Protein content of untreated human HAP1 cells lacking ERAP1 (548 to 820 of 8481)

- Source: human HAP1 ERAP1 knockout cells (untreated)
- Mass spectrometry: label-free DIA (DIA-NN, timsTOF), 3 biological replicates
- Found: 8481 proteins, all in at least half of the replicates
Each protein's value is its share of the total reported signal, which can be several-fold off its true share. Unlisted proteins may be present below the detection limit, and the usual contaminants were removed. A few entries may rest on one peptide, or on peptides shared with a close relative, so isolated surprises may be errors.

CLNS1A (Methylosome subunit pICln): 0.034%; SUPT16H (FACT complex subunit SPT16): 0.034%; NQO1 (NAD(P)H dehydrogenase [quinone] 1): 0.034%; FARSA (Phenylalanine--tRNA ligase alpha subunit): 0.034%; FXR1 (RNA-binding protein FXR1): 0.034%; MYG1 (MYG1 exonuclease): 0.034%; PFKP (ATP-dependent 6-phosphofructokinase, platelet type): 0.034%; DARS1 (Aspartate--tRNA ligase, cytoplasmic): 0.034%; DDOST (Dolichyl-diphosphooligosaccharide--protein glycosyltransferase 48 kDa subunit): 0.034%; AKR1B1 (Aldo-keto reductase family 1 member B1): 0.034%.
PSMD8 (26S proteasome non-ATPase regulatory subunit 8): 0.034%; PSIP1 (PC4 and SFRS1-interacting protein): 0.034%; NOLC1 (Nucleolar and coiled-body phosphoprotein 1): 0.034%; RAB1B (Ras-related protein Rab-1B): 0.034%; TTLL12 (Tubulin--tyrosine ligase-like protein 12): 0.034%; MAP1LC3B2/MAP1LC3B (Microtubule-associated protein 1 light chain 3 beta 2): 0.034%; G6PD (Glucose-6-phosphate 1-dehydrogenase): 0.033%; NPEPPS (Puromycin-sensitive aminopeptidase): 0.033%; DYNLL1 (Dynein light chain 1, cytoplasmic): 0.033%; UBE2I (SUMO-conjugating enzyme UBC9): 0.033%.
WDR77 (Methylosome protein WDR77): 0.033%; PSMC4 (26S proteasome regulatory subunit 6B): 0.033%; NFS1 (Cysteine desulfurase): 0.033%; ENO2 (Gamma-enolase): 0.033%; BCLAF1 (Bcl-2-associated transcription factor 1): 0.033%; ACTR3 (Actin-related protein 3): 0.033%; CRMP1 (Dihydropyrimidinase-related protein 1): 0.033%; GNB1 (Guanine nucleotide-binding protein G(I)/G(S)/G(T) subunit beta-1): 0.033%; ETFB (Electron transfer flavoprotein subunit beta): 0.033%; CAND1 (Cullin-associated NEDD8-dissociated protein 1): 0.033%.
SAP18 (Histone deacetylase complex subunit SAP18): 0.033%; VMA21 (Vacuolar ATPase assembly integral membrane protein VMA21): 0.033%; CALM1/CALM2/CALM3 (Calmodulin-1): 0.033%; EZR (Ezrin): 0.033%; TMED9 (Transmembrane emp24 domain-containing protein 9): 0.033%; GOT2 (Aspartate aminotransferase, mitochondrial): 0.033%; TPM3 (Tropomyosin alpha-3 chain): 0.033%; HNRNPA0 (Heterogeneous nuclear ribonucleoprotein A0): 0.033%; EIF2S3 (Eukaryotic translation initiation factor 2 subunit 3): 0.033%; BLMH (Bleomycin hydrolase): 0.033%.
SSB (Lupus La protein): 0.033%; ALYREF (THO complex subunit 4): 0.032%; DDX18 (ATP-dependent RNA helicase DDX18): 0.032%; DHCR7 (7-dehydrocholesterol reductase): 0.032%; IGF2BP1 (Insulin-like growth factor 2 mRNA-binding protein 1): 0.032%; TBCA (Tubulin-specific chaperone A): 0.032%; SEC23A (Protein transport protein Sec23A): 0.032%; CSDE1 (Cold shock domain-containing protein E1): 0.032%; PLEC (Plectin): 0.032%; PRPF19 (Pre-mRNA-processing factor 19): 0.032%.
PABPN1 (Polyadenylate-binding protein 2): 0.032%; CELF1 (CUGBP Elav-like family member 1): 0.032%; UROD (Uroporphyrinogen decarboxylase): 0.032%; SERPINH1 (Serpin H1): 0.032%; RAP1A (Ras-related protein Rap-1A): 0.032%; DLST (Dihydrolipoyllysine-residue succinyltransferase component of 2-oxoglutarate dehydrogenase complex, mitochondrial): 0.032%; TFRC (Transferrin receptor protein 1): 0.032%; CHD4 (Chromodomain-helicase-DNA-binding protein 4): 0.032%; FEN1 (Flap endonuclease 1): 0.031%; SSR1 (Translocon-associated protein subunit alpha): 0.031%.
SPTAN1 (Spectrin alpha chain, non-erythrocytic 1): 0.031%; COPB2 (Coatomer subunit beta'): 0.031%; RALA (Ras-related protein Ral-A): 0.031%; GTPBP4 (GTP-binding protein 4): 0.031%; APEX1 (DNA repair nuclease/redox regulator APEX1): 0.031%; RANBP1 (Ran-specific GTPase-activating protein): 0.031%; GET3 (ATPase GET3): 0.031%; SPTBN1 (Spectrin beta chain, non-erythrocytic 1): 0.031%; HADH (Hydroxyacyl-coenzyme A dehydrogenase, mitochondrial): 0.031%; PABPC4 (Polyadenylate-binding protein 4): 0.031%.
CDK1 (Cyclin-dependent kinase 1): 0.031%; PDCD5 (Programmed cell death protein 5): 0.031%; SUB1 (Activated RNA polymerase II transcriptional coactivator p15): 0.031%; PSMD4 (26S proteasome non-ATPase regulatory subunit 4): 0.031%; FDFT1 (Squalene synthase): 0.031%; ACAT2 (Acetyl-CoA acetyltransferase, cytosolic): 0.031%; GCN1 (Stalled ribosome sensor GCN1): 0.031%; RAD23B (UV excision repair protein RAD23 homolog B): 0.031%; NUP50 (Nuclear pore complex protein Nup50): 0.031%; CNN2 (Calponin-2): 0.031%.
API5 (Apoptosis inhibitor 5): 0.03%; AP2B1 (AP-2 complex subunit beta): 0.03%; GARS1 (Glycine--tRNA ligase): 0.03%; JPT2 (Jupiter microtubule associated homolog 2): 0.03%; COX4I1 (Cytochrome c oxidase subunit 4 isoform 1, mitochondrial): 0.03%; TFG (Protein TFG): 0.03%; RARS1 (Arginine--tRNA ligase, cytoplasmic): 0.03%; RRM1 (Ribonucleoside-diphosphate reductase large subunit): 0.03%; ATP5PD (ATP synthase peripheral stalk subunit d, mitochondrial): 0.03%; USP14 (Ubiquitin carboxyl-terminal hydrolase 14): 0.03%.
DCTPP1 (dCTP pyrophosphatase 1): 0.03%; ENAH (Protein enabled homolog): 0.03%; PSMB7 (Proteasome subunit beta type-7): 0.03%; OXSR1 (Serine/threonine-protein kinase OSR1): 0.03%; NUP43 (Nucleoporin Nup43): 0.03%; PSMD6 (26S proteasome non-ATPase regulatory subunit 6): 0.03%; EIF3L (Eukaryotic translation initiation factor 3 subunit L): 0.03%; CLIC4 (Chloride intracellular channel protein 4): 0.03%; CNDP2 (Cytosolic non-specific dipeptidase): 0.03%; NUTF2 (Nuclear transport factor 2): 0.03%.
UBE2S (Ubiquitin-conjugating enzyme E2 S): 0.03%; CPSF6 (Cleavage and polyadenylation specificity factor subunit 6): 0.03%; WARS1 (Tryptophan--tRNA ligase, cytoplasmic): 0.03%; MTCH2 (Mitochondrial carrier homolog 2): 0.03%; TRA2B (Transformer-2 protein homolog beta): 0.03%; TRA2A (Transformer-2 protein homolog alpha): 0.03%; KARS1 (Lysine--tRNA ligase): 0.03%; MYL6 (Myosin light polypeptide 6): 0.03%; GLUD1 (Glutamate dehydrogenase 1, mitochondrial): 0.029%; PDHB (Pyruvate dehydrogenase E1 component subunit beta, mitochondrial): 0.029%.
BLVRA (Biliverdin reductase A): 0.029%; SERPINB9 (Serpin B9): 0.029%; IDE (Insulin-degrading enzyme): 0.029%; PSMB5 (Proteasome subunit beta type-5): 0.029%; CYCS (Cytochrome c): 0.029%; USP7 (Ubiquitin carboxyl-terminal hydrolase 7): 0.029%; ZMPSTE24 (CAAX prenyl protease 1 homolog): 0.029%; PBK (Lymphokine-activated killer T-cell-originated protein kinase): 0.029%; PSMB3 (Proteasome subunit beta type-3): 0.029%; MAP3K2 (Mitogen-activated protein kinase kinase kinase 2): 0.029%.
MRPS34 (Small ribosomal subunit protein mS34): 0.029%; CPSF3 (Cleavage and polyadenylation specificity factor subunit 3): 0.029%; PRDX5 (Peroxiredoxin-5, mitochondrial): 0.029%; LUC7L2 (Putative RNA-binding protein Luc7-like 2): 0.029%; TCEA1 (Transcription elongation factor A protein 1): 0.029%; RBM4 (RNA-binding protein 4): 0.029%; CDV3 (Protein CDV3 homolog): 0.029%; DLAT (Dihydrolipoyllysine-residue acetyltransferase component of pyruvate dehydrogenase complex, mitochondrial): 0.029%; TNS3 (Tensin-3): 0.028%; COPB1 (Coatomer subunit beta): 0.028%.
PTPA (Serine/threonine-protein phosphatase 2A activator): 0.028%; SLC25A1 (Tricarboxylate transport protein, mitochondrial): 0.028%; FAM98B (Protein FAM98B): 0.028%; AP1B1 (AP-1 complex subunit beta-1): 0.028%; EIF5 (Eukaryotic translation initiation factor 5): 0.028%; BLVRB (Flavin reductase (NADPH)): 0.028%; SF3B1 (Splicing factor 3B subunit 1): 0.028%; ACTR2 (Actin-related protein 2): 0.028%; TUBB6 (Tubulin beta-6 chain): 0.028%; SAE1 (SUMO-activating enzyme subunit 1): 0.028%.
EMG1 (Ribosomal RNA small subunit methyltransferase NEP1): 0.028%; GDI1 (Rab GDP dissociation inhibitor alpha): 0.028%; SF3A3 (Splicing factor 3A subunit 3): 0.028%; MKI67 (Proliferation marker protein Ki-67): 0.028%; BAG6 (Large proline-rich protein BAG6): 0.028%; NAP1L4 (Nucleosome assembly protein 1-like 4): 0.028%; IGF2BP3 (Insulin-like growth factor 2 mRNA-binding protein 3): 0.028%; HM13 (Signal peptide peptidase): 0.028%; CCAR2 (Cell cycle and apoptosis regulator protein 2): 0.028%; CTSD (Cathepsin D): 0.028%.
ACTG2 (Actin, gamma-enteric smooth muscle): 0.028%; PSMC6 (26S proteasome regulatory subunit 10B): 0.028%; ACAA2 (3-ketoacyl-CoA thiolase, mitochondrial): 0.028%; MAT2B (Methionine adenosyltransferase 2 subunit beta): 0.028%; HMMR (Hyaluronan mediated motility receptor): 0.028%; UGDH (UDP-glucose 6-dehydrogenase): 0.028%; ADH5 (Alcohol dehydrogenase class-3): 0.027%; ABCE1 (ATP-binding cassette sub-family E member 1): 0.027%; MTX1 (Metaxin-1): 0.027%; SUGT1 (Protein SGT1 homolog): 0.027%.
MYH10 (Myosin-10): 0.027%; RPS24 (Small ribosomal subunit protein eS24): 0.027%; HSPA4L (Heat shock 70 kDa protein 4L): 0.027%; OAT (Ornithine aminotransferase, mitochondrial): 0.027%; DNAJA1 (DnaJ homolog subfamily A member 1): 0.027%; SNRNP40 (U5 small nuclear ribonucleoprotein 40 kDa protein): 0.027%; SOX2 (Transcription factor SOX-2): 0.027%; PSMD12 (26S proteasome non-ATPase regulatory subunit 12): 0.027%; AIFM1 (Apoptosis-inducing factor 1, mitochondrial): 0.027%; CAP1 (Adenylyl cyclase-associated protein 1): 0.027%.
SRP9 (Signal recognition particle 9 kDa protein): 0.027%; RBM8A (RNA-binding protein 8A): 0.027%; HINT1 (Adenosine 5'-monophosphoramidase HINT1): 0.027%; GOT1 (Aspartate aminotransferase, cytoplasmic): 0.027%; GRPEL1 (GrpE protein homolog 1, mitochondrial): 0.027%; NAA15 (N-alpha-acetyltransferase 15, NatA auxiliary subunit): 0.027%; SAR1A (Small COPII coat GTPase SAR1A): 0.027%; CHCHD2 (Coiled-coil-helix-coiled-coil-helix domain-containing protein 2): 0.027%; CLUH (Clustered mitochondria protein homolog): 0.027%; GAMT (Guanidinoacetate N-methyltransferase): 0.027%.
PSME1 (Proteasome activator complex subunit 1): 0.027%; RSL1D1 (Ribosomal L1 domain-containing protein 1): 0.027%; LARP1 (La-related protein 1): 0.027%; DNAJA2 (DnaJ homolog subfamily A member 2): 0.027%; CDC5L (Cell division cycle 5-like protein): 0.027%; TLN1 (Talin-1): 0.027%; TECR (Very-long-chain enoyl-CoA reductase): 0.027%; CENPVL1/CENPVL3/CENPVL2 (Centromere protein V-like protein 1): 0.026%; SACM1L (Phosphatidylinositol-3-phosphatase SAC1): 0.026%; PGAM5 (Serine/threonine-protein phosphatase PGAM5, mitochondrial): 0.026%.
NOP2 (28S rRNA (cytosine(4447)-C(5))-methyltransferase): 0.026%; RTN4 (Reticulon-4): 0.026%; ECHS1 (Enoyl-CoA hydratase, mitochondrial): 0.026%; GNB2 (Guanine nucleotide-binding protein G(I)/G(S)/G(T) subunit beta-2): 0.026%; SPCS2 (Signal peptidase complex subunit 2): 0.026%; PHF5A (PHD finger-like domain-containing protein 5A): 0.026%; SEPTIN11 (Septin-11): 0.026%; ARPC4 (Actin-related protein 2/3 complex subunit 4): 0.026%; IPO4 (Importin-4): 0.026%; NUMA1 (Nuclear mitotic apparatus protein 1): 0.026%.
EIF2A (Eukaryotic translation initiation factor 2A): 0.026%; ECI1 (Enoyl-CoA delta isomerase 1, mitochondrial): 0.026%; MAVS (Mitochondrial antiviral-signaling protein): 0.026%; UBE2M (NEDD8-conjugating enzyme Ubc12): 0.026%; KPNA4 (Importin subunit alpha-3): 0.026%; PSMA3 (Proteasome subunit alpha type-3): 0.026%; CTNNBL1 (Beta-catenin-like protein 1): 0.026%; UBA2 (SUMO-activating enzyme subunit 2): 0.026%; EEF1E1 (Eukaryotic translation elongation factor 1 epsilon-1): 0.026%; CBX3 (Chromobox protein homolog 3): 0.026%.
RANGAP1 (Ran GTPase-activating protein 1): 0.026%; AASDHPPT (L-aminoadipate-semialdehyde dehydrogenase-phosphopantetheinyl transferase): 0.026%; VCL (Vinculin): 0.026%; CPNE3 (Copine-3): 0.026%; CDC42 (Cell division control protein 42 homolog): 0.026%; IDH3B (Isocitrate dehydrogenase [NAD] subunit beta, mitochondrial): 0.026%; DYNLRB1 (Dynein light chain roadblock-type 1): 0.026%; SF3B6 (Splicing factor 3B subunit 6): 0.026%; KIF5B (Kinesin-1 heavy chain): 0.026%; SEPTIN9 (Septin-9): 0.026%.
CASP6 (Caspase-6): 0.026%; AARS1 (Alanine--tRNA ligase, cytoplasmic): 0.026%; VPS35 (Vacuolar protein sorting-associated protein 35): 0.026%; CARS1 (Cysteine--tRNA ligase, cytoplasmic): 0.026%; TCERG1 (Transcription elongation regulator 1): 0.026%; SSR4 (Translocon-associated protein subunit delta): 0.025%; EIF4G2 (Eukaryotic translation initiation factor 4 gamma 2): 0.025%; STT3B (Dolichyl-diphosphooligosaccharide--protein glycosyltransferase subunit STT3B): 0.025%; RNH1 (Ribonuclease inhibitor): 0.025%; ARL6IP5 (PRA1 family protein 3): 0.025%.
ATP5PO (ATP synthase peripheral stalk subunit OSCP, mitochondrial): 0.025%; OGDH (2-oxoglutarate dehydrogenase complex component E1): 0.025%; SMARCC1 (SWI/SNF complex subunit SMARCC1): 0.025%; RAD54L2 (Helicase ARIP4): 0.025%; WDR12 (Ribosome biogenesis protein WDR12): 0.025%; SRI (Sorcin): 0.025%; DHCR24 (Delta(24)-sterol reductase): 0.025%; OTUB1 (Ubiquitin thioesterase OTUB1): 0.025%; ACTR1A (Alpha-centractin): 0.025%; NME1 (Nucleoside diphosphate kinase A): 0.025%.
SUCLG1 (Succinate--CoA ligase [ADP/GDP-forming] subunit alpha, mitochondrial): 0.025%; SEPTIN7 (Septin-7): 0.025%; GPC4 (Glypican-4): 0.025%; SRRT (Serrate RNA effector molecule homolog): 0.025%; EIF4EBP1 (Eukaryotic translation initiation factor 4E-binding protein 1): 0.025%; PSME3 (Proteasome activator complex subunit 3): 0.025%; HSD17B4 (Peroxisomal multifunctional enzyme type 2): 0.025%; PPM1G (Protein phosphatase 1G): 0.025%; SMARCA4 (SWI/SNF-related matrix-associated actin-dependent regulator of chromatin subfamily A member 4): 0.025%; DENR (Density-regulated protein): 0.025%.
AIMP1 (Aminoacyl tRNA synthase complex-interacting multifunctional protein 1): 0.025%; UBE2E2 (Ubiquitin-conjugating enzyme E2 E2): 0.025%; CFL2 (Cofilin-2): 0.025%; IQGAP1 (Ras GTPase-activating-like protein IQGAP1): 0.025%; PSMD7 (26S proteasome non-ATPase regulatory subunit 7): 0.025%; GLOD4 (Glyoxalase domain-containing protein 4): 0.024%; TARDBP (TAR DNA-binding protein 43): 0.024%; MAPRE1 (Microtubule-associated protein RP/EB family member 1): 0.024%; EIF3J (Eukaryotic translation initiation factor 3 subunit J): 0.024%; HSD17B10 (3-hydroxyacyl-CoA dehydrogenase type-2): 0.024%.
CYP51A1 (Lanosterol 14-alpha demethylase): 0.024%; PPP1CA (Serine/threonine-protein phosphatase PP1-alpha catalytic subunit): 0.024%; COX5A (Cytochrome c oxidase subunit 5A, mitochondrial): 0.024%; PFKM (ATP-dependent 6-phosphofructokinase, muscle type): 0.024%; TOP2B (DNA topoisomerase 2-beta): 0.024%; SF3A2 (Splicing factor 3A subunit 2): 0.024%; GPX1 (Glutathione peroxidase 1): 0.024%; SH3BGRL (Adapter SH3BGRL): 0.024%; TBCD (Tubulin-specific chaperone D): 0.024%; HNRNPUL1 (Heterogeneous nuclear ribonucleoprotein U-like protein 1): 0.024%.
BZW2 (eIF5-mimic protein 1): 0.024%; AIMP2 (Aminoacyl tRNA synthase complex-interacting multifunctional protein 2): 0.024%; BOP1 (Ribosome biogenesis protein BOP1): 0.024%.